Title: Streptomyces coelicolor infC (Translation initiation factor IF-3)

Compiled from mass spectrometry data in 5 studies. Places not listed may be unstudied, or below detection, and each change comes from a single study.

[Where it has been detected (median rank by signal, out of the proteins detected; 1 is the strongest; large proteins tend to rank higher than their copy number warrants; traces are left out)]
- cultured cells | rank 150 of 1900 (4 studies, 97 to 190)

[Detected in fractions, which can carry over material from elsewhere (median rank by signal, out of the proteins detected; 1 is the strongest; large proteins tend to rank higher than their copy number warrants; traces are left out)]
- cultured cells, 70S ribosome fraction | rank 53 of 390 (1 study)

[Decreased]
- mycelium of Streptomyces coelicolor M1152 from batch fermentations | 65 h vs 33 h after inoculation (after vs before phosphate depletion) | 1.6× (n=3)